== Human MHH-ES-1 Ewing sarcoma cells: proteome after inducible EWSR1-FLI1 knockdown (rows 1–189 of 949) ==

MHH-ES-1 is a Ewing sarcoma line dependent on the EWSR1-FLI1 fusion transcription factor. It carries a doxycycline-inducible shRNA that depletes the fusion. Cells were grown with 1 µg/ml doxycycline for 96 h or without it, and serum proteins were washed away before lysis.

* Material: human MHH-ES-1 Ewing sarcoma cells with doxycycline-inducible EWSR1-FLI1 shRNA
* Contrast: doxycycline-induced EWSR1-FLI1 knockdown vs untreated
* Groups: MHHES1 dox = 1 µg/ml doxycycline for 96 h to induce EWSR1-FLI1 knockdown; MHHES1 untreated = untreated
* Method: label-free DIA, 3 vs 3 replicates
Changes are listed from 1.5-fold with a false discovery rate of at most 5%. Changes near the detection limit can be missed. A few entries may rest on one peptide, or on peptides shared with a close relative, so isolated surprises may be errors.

Of 4983 proteins tested, 519 were higher and 430 lower in “MHHES1 dox” than in “MHHES1 untreated”.

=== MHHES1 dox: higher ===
gene name,protein id,protein name,fold change,consistent replicates
CLDN5,O00501,Claudin-5,67×,3/3
DKK1,O94907,Dickkopf-related protein 1,14×,3/3
MGAT1,P26572,"Alpha-1,3-mannosyl-glycoprotein 2-beta-N-acetylglucosaminyltransferase",10×,3/3
ZYX,Q15942,Zyxin,9.9×,3/3
MAST3,O60307,Microtubule-associated serine/threonine-protein kinase 3,9.2×,3/3
TIPARP,Q7Z3E1,Protein mono-ADP-ribosyltransferase TIPARP,7.6×,3/3
CCDC158,Q5M9N0,Coiled-coil domain-containing protein 158,7.2×,3/3
DUOX1,Q9NRD9,Dual oxidase 1,7.1×,3/3
ZFYVE1,Q9HBF4,Zinc finger FYVE domain-containing protein 1,7.1×,3/3
SCN7A,Q01118,Sodium channel protein type 7 subunit alpha,7.1×,3/3
MTHFSD,Q2M296,Methenyltetrahydrofolate synthase domain-containing protein,7×,3/3
ALDH1A1,P00352,Aldehyde dehydrogenase 1A1,6.5×,3/3
ENDOD1,O94919,Endonuclease domain-containing 1 protein,6.5×,3/3
NTM,Q9P121,Neurotrimin,6.5×,3/3
GBP2,P32456,Guanylate-binding protein 2,6.5×,3/3
VIM,P08670,Vimentin,6.4×,3/3
IGFBP2,P18065,Insulin-like growth factor-binding protein 2,6×,3/3
DES,P17661,Desmin,6×,3/3
MAP4K2,Q12851,Mitogen-activated protein kinase kinase kinase kinase 2,5.9×,3/3
CRYAB,P02511,Alpha-crystallin B chain,5.9×,3/3
FANCD2,Q9BXW9,Fanconi anemia group D2 protein,5.9×,3/3
ARHGAP31,Q2M1Z3,Rho GTPase-activating protein 31,5.8×,3/3
AKR1C3,P42330,Aldo-keto reductase family 1 member C3,5.7×,3/3
FN1,P02751,Fibronectin,5.6×,3/3
FEZ2,Q9UHY8,Fasciculation and elongation protein zeta-2,5.5×,3/3
C1orf198,Q9H425,Uncharacterized protein C1orf198,5.2×,3/3
BCAR1,P56945,Breast cancer anti-estrogen resistance protein 1,5.1×,3/3
NSUN5,Q96P11,28S rRNA (cytosine-C(5))-methyltransferase,5×,3/3
ALDH1L1,O75891,Cytosolic 10-formyltetrahydrofolate dehydrogenase,5×,3/3
MAN1B1,Q9UKM7,"Endoplasmic reticulum mannosyl-oligosaccharide 1,2-alpha-mannosidase",5×,3/3
SLC5A3,P53794,Sodium/myo-inositol cotransporter,4.9×,3/3
PTX3,P26022,Pentraxin-related protein PTX3,4.7×,3/3
PI15,O43692,Peptidase inhibitor 15,4.7×,3/3
CALD1,Q05682,Caldesmon,4.6×,3/3
PALM,O75781,Paralemmin-1,4.5×,3/3
FHL1,Q13642,Four and a half LIM domains protein 1,4.4×,3/3
NQO1,P15559,NAD(P)H dehydrogenase [quinone] 1,4.4×,3/3
CPA4,Q9UI42,Carboxypeptidase A4,4.4×,3/3
NCOA7,Q8NI08,Nuclear receptor coactivator 7,4.4×,3/3
RDH10,Q8IZV5,Retinol dehydrogenase 10,4.4×,3/3
CCN2,P29279,CCN family member 2,4.2×,3/3
DNAAF5,Q86Y56,Dynein axonemal assembly factor 5,4.2×,3/3
FHOD1,Q9Y613,FH1/FH2 domain-containing protein 1,4×,3/3
CCN1,O00622,CCN family member 1,3.9×,3/3
CD82,P27701,CD82 antigen,3.7×,3/3
CD59,P13987,CD59 glycoprotein,3.7×,3/3
FBLN1,P23142,Fibulin-1,3.7×,3/3
TTYH3,Q9C0H2,Protein tweety homolog 3,3.6×,3/3
CLEC14A,Q86T13,C-type lectin domain family 14 member A,3.6×,3/3
COL3A1,P02461,Collagen alpha-1(III) chain,3.5×,3/3
COTL1,Q14019,Coactosin-like protein,3.5×,3/3
F3,P13726,Tissue factor,3.5×,3/3
NDRG1,Q92597,Protein NDRG1,3.5×,3/3
PRKCA,P17252,Protein kinase C alpha type,3.5×,3/3
LIMA1,Q9UHB6,LIM domain and actin-binding protein 1,3.4×,3/3
GSN,P06396,Gelsolin,3.4×,3/3
PDLIM1,O00151,PDZ and LIM domain protein 1,3.4×,3/3
PREP,P48147,Prolyl endopeptidase,3.3×,3/3
ARSB,P15848,Arylsulfatase B,3.3×,3/3
APOBEC3C,Q9NRW3,DNA dC->dU-editing enzyme APOBEC-3C,3.3×,3/3
FHL3,Q13643,Four and a half LIM domains protein 3,3.3×,3/3
RRM2B,Q7LG56,Ribonucleoside-diphosphate reductase subunit M2 B,3.3×,3/3
DDAH1,O94760,"N(G),N(G)-dimethylarginine dimethylaminohydrolase 1",3.3×,3/3
ANXA1,P04083,Annexin A1,3.2×,3/3
SPAG5,Q96R06,Sperm-associated antigen 5,3.2×,3/3
MEST,Q5EB52,Mesoderm-specific transcript homolog protein,3.1×,3/3
HMOX1,P09601,Heme oxygenase 1,3.1×,3/3
FABP5,Q01469,Fatty acid-binding protein 5,3.1×,3/3
ARPC1B,O15143,Actin-related protein 2/3 complex subunit 1B,3.1×,3/3
S100A10,P60903,Protein S100-A10,3.1×,3/3
TST,Q16762,Thiosulfate sulfurtransferase,3.1×,3/3
TBC1D9B,Q66K14,TBC1 domain family member 9B,3.1×,3/3
SRGAP1,Q7Z6B7,SLIT-ROBO Rho GTPase-activating protein 1,3×,3/3
S100A11,P31949,Protein S100-A11,3×,3/3
TACC2,O95359,Transforming acidic coiled-coil-containing protein 2,3×,3/3
CASK,O14936,Peripheral plasma membrane protein CASK,3×,3/3
NMNAT1,Q9HAN9,Nicotinamide/nicotinic acid mononucleotide adenylyltransferase 1,3×,3/3
NHERF1,O14745,Na(+)/H(+) exchange regulatory cofactor NHE-RF1,2.9×,3/3
PODXL,O00592,Podocalyxin,2.9×,3/3
SLC9B2,Q86UD5,Sodium/hydrogen exchanger 9B2,2.9×,3/3
IFIT2,P09913,Interferon-induced protein with tetratricopeptide repeats 2,2.9×,3/3
VPS26B,Q4G0F5,Vacuolar protein sorting-associated protein 26B,2.9×,3/3
COL1A1,P02452,Collagen alpha-1(I) chain,2.9×,3/3
STOM,P27105,Stomatin,2.9×,3/3
FLNC,Q14315,Filamin-C,2.8×,3/3
PSMB9,P28065,Proteasome subunit beta type-9,2.8×,3/3
SH3KBP1,Q96B97,SH3 domain-containing kinase-binding protein 1,2.8×,3/3
TRAPPC9,Q96Q05,Trafficking protein particle complex subunit 9,2.8×,3/3
ATP2B1,P20020,Plasma membrane calcium-transporting ATPase 1,2.8×,3/3
MTERF4,Q7Z6M4,"Transcription termination factor 4, mitochondrial",2.8×,3/3
PPP1R18,Q6NYC8,Phostensin,2.7×,3/3
TPD52L1,Q16890,Tumor protein D53,2.7×,3/3
IFIT1,P09914,Antiviral innate immune response effector IFIT1,2.7×,3/3
GKAP1,Q5VSY0,G kinase-anchoring protein 1,2.7×,3/3
UBE2L6,O14933,Ubiquitin/ISG15-conjugating enzyme E2 L6,2.7×,3/3

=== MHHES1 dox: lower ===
gene,accession,protein name,fold change,consistent replicates
NSMAF,Q92636,Protein FAN,430×,3/3
DPF3,Q92784,Zinc finger protein DPF3,18×,3/3
FLVCR1,Q9Y5Y0,Choline/ethanolamine transporter FLVCR1,11×,3/3
TGFB2,P61812,Transforming growth factor beta-2 proprotein,8.2×,3/3
H1-3,P16402,Histone H1.3,7.7×,3/3
CDCA5,Q96FF9,Sororin,7.1×,3/3
NRGN,Q92686,Neurogranin,6.9×,3/3
GSTM4,Q03013,Glutathione S-transferase Mu 4,5.8×,3/3
RRM2,P31350,Ribonucleoside-diphosphate reductase subunit M2,5.7×,3/3
AMER2,Q8N7J2,APC membrane recruitment protein 2,5.6×,3/3
FCGRT,P55899,IgG receptor FcRn large subunit p51,5.5×,3/3
TACC3,Q9Y6A5,Transforming acidic coiled-coil-containing protein 3,5.4×,3/3
VANGL1,Q8TAA9,Vang-like protein 1,5.3×,3/3
CDK2,P24941,Cyclin-dependent kinase 2,5.2×,3/3
GINS3,Q9BRX5,DNA replication complex GINS protein PSF3,5.1×,3/3
ITPRID2,P28290,Protein ITPRID2,4.9×,3/3
TYMS,P04818,Thymidylate synthase,4.9×,3/3
TK1,P04183,"Thymidine kinase, cytosolic",4.8×,3/3
GINS4,Q9BRT9,DNA replication complex GINS protein SLD5,4.7×,3/3
PCLAF,Q15004,PCNA-associated factor,4.7×,3/3
PBK,Q96KB5,Lymphokine-activated killer T-cell-originated protein kinase,4.5×,3/3
CHAF1B,Q13112,Chromatin assembly factor 1 subunit B,4.5×,3/3
ZNF384,Q8TF68,Zinc finger protein 384,4.4×,3/3
CHEK1,O14757,Serine/threonine-protein kinase Chk1,4.3×,3/3
PNMA2,Q9UL42,Paraneoplastic antigen Ma2,4.1×,3/3
CKS1B,P61024,Cyclin-dependent kinases regulatory subunit 1,4.1×,3/3
KNTC1,P50748,Kinetochore-associated protein 1,4×,3/3
TCEA3,O75764,Transcription elongation factor A protein 3,4×,3/3
DTL,Q9NZJ0,Denticleless protein homolog,4×,3/3
CCNB1,P14635,G2/mitotic-specific cyclin-B1,3.7×,3/3
CCDC8,Q9H0W5,Coiled-coil domain-containing protein 8,3.7×,3/3
UBE2S,Q16763,Ubiquitin-conjugating enzyme E2 S,3.6×,3/3
MAD2L1,Q13257,Mitotic spindle assembly checkpoint protein MAD2A,3.6×,3/3
FGD3,Q5JSP0,"FYVE, RhoGEF and PH domain-containing protein 3",3.6×,3/3
EFHD1,Q9BUP0,EF-hand domain-containing protein D1,3.4×,3/3
CDK1,P06493,Cyclin-dependent kinase 1,3.4×,3/3
OSBPL11,Q9BXB4,Oxysterol-binding protein-related protein 11,3.4×,3/3
MRTFB,Q9ULH7,Myocardin-related transcription factor B,3.4×,3/3
PPP6R3,Q5H9R7,Serine/threonine-protein phosphatase 6 regulatory subunit 3,3.3×,3/3
YBX2,Q9Y2T7,Y-box-binding protein 2,3.3×,3/3
CYP4F22,Q6NT55,Ultra-long-chain fatty acid omega-hydroxylase,3.3×,3/3
DMAC1,Q96GE9,Distal membrane-arm assembly complex protein 1,3.2×,3/3
MCM7,P33993,DNA replication licensing factor MCM7,3.1×,3/3
JPH1,Q9HDC5,Junctophilin-1,3×,3/3
ARK2N,Q96B23,Protein ARK2N,3×,3/3
CENPH,Q9H3R5,Centromere protein H,3×,3/3
MCM5,P33992,DNA replication licensing factor MCM5,3×,3/3
ASF1B,Q9NVP2,Histone chaperone ASF1B,3×,3/3
MCM2,P49736,DNA replication licensing factor MCM2,2.9×,3/3
IL1RAP,Q9NPH3,Interleukin-1 receptor accessory protein,2.9×,3/3
UBE2T,Q9NPD8,Ubiquitin-conjugating enzyme E2 T,2.9×,3/3
SMC1A,Q14683,Structural maintenance of chromosomes protein 1A,2.9×,3/3
FADS2,O95864,Acyl-CoA 6-desaturase,2.8×,3/3
MCM4,P33991,DNA replication licensing factor MCM4,2.8×,3/3
DUT,P33316,"Deoxyuridine 5'-triphosphate nucleotidohydrolase, mitochondrial",2.8×,3/3
HGH1,Q9BTY7,Protein HGH1 homolog,2.8×,3/3
ZMYND11,Q15326,Zinc finger MYND domain-containing protein 11,2.8×,3/3
RAB8A,P61006,Ras-related protein Rab-8A,2.8×,3/3
STEAP2,Q8NFT2,Metalloreductase STEAP2,2.8×,3/3
ARL6IP6,Q8N6S5,ADP-ribosylation factor-like protein 6-interacting protein 6,2.8×,3/3
UBQLN1,Q9UMX0,Ubiquilin-1,2.8×,3/3
SLC5A6,Q9Y289,Sodium-dependent multivitamin transporter,2.8×,3/3
GSTM1,P09488,Glutathione S-transferase Mu 1,2.7×,3/3
NUDT1,P36639,Oxidized purine nucleoside triphosphate hydrolase,2.7×,3/3
NCAPH2,Q6IBW4,Condensin-2 complex subunit H2,2.7×,3/3
KIF11,P52732,Kinesin-like protein KIF11,2.7×,3/3
THAP11,Q96EK4,THAP domain-containing protein 11,2.7×,3/3
CENPC,Q03188,Centromere protein C,2.7×,3/3
MCMBP,Q9BTE3,Mini-chromosome maintenance complex-binding protein,2.7×,3/3
SMC4,Q9NTJ3,Structural maintenance of chromosomes protein 4,2.6×,3/3
MCM6,Q14566,DNA replication licensing factor MCM6,2.6×,3/3
CTDSPL2,Q05D32,CTD small phosphatase-like protein 2,2.6×,3/3
FAM3C,Q92520,Protein FAM3C,2.6×,3/3
CLIP2,Q9UDT6,CAP-Gly domain-containing linker protein 2,2.6×,3/3
PCNA,P12004,Proliferating cell nuclear antigen,2.6×,3/3
TMEM41B,Q5BJD5,Transmembrane protein 41B,2.6×,3/3
SMC2,O95347,Structural maintenance of chromosomes protein 2,2.6×,3/3
PALB2,Q86YC2,Partner and localizer of BRCA2,2.6×,3/3
AKAP1,Q92667,"A-kinase anchor protein 1, mitochondrial",2.6×,3/3
TMA7,Q9Y2S6,Translation machinery-associated protein 7,2.5×,3/3
SMG5,Q9UPR3,Nonsense-mediated mRNA decay factor SMG5,2.5×,3/3
TOE1,Q96GM8,Target of EGR1 protein 1,2.5×,3/3
NAA40,Q86UY6,N-alpha-acetyltransferase 40,2.5×,3/3
NCAPH,Q15003,Condensin complex subunit 2,2.5×,3/3
H1-10,Q92522,Histone H1.10,2.5×,3/3
TGFB1,P01137,Transforming growth factor beta-1 proprotein,2.5×,3/3
SNAP23,O00161,Synaptosomal-associated protein 23,2.5×,3/3
RNASEH2B,Q5TBB1,Ribonuclease H2 subunit B,2.4×,3/3
KPNA2,P52292,Importin subunit alpha-1,2.4×,3/3
TOP2A,P11388,DNA topoisomerase 2-alpha,2.4×,3/3
NCAPD3,P42695,Condensin-2 complex subunit D3,2.4×,3/3
UFC1,Q9Y3C8,Ubiquitin-fold modifier-conjugating enzyme 1,2.4×,3/3
PPP1R11,O60927,E3 ubiquitin-protein ligase PPP1R11,2.4×,3/3
MCM3,P25205,DNA replication licensing factor MCM3,2.4×,3/3

Replication and nucleotide-synthesis proteins such as RRM2, TYMS, TK1, CDK2, CHEK1, GINS3 and GINS4 fall. Vimentin, fibronectin, zyxin, desmin and alpha-crystallin B rise, a shift toward a mesenchymal state. FLI1 signal tends to decrease, though unevenly between replicates and not significantly, and very large folds such as those for NSMAF and CLDN5 likely reflect values near the detection limit. The three replicates per condition are technical replicates of a single cell line.